Title: Bos taurus alpha-mannosidase (MAN2C1) [F1MWT0]

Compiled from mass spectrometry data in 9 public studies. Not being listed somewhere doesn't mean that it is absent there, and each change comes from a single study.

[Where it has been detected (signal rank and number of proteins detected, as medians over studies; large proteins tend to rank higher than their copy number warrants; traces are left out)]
sperm: rank 550 of 1700 (3 studies, 420 to 730)
submandibular gland: rank 770 of 3100 (1 study)
kidney: rank 1600 of 5200 (1 study)
arcuate nucleus: rank 1900 of 4300 (1 study)
anterior pituitary: rank 2000 of 3800 (1 study)
granulosa cells: rank 2600 of 4100 (1 study)

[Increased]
conventional differentiation medium vs undifferentiated myoblasts in myoblast medium [primary bovine myoblast lines derived from skeletal muscle and expanded in culture]: 1.6x (n=2)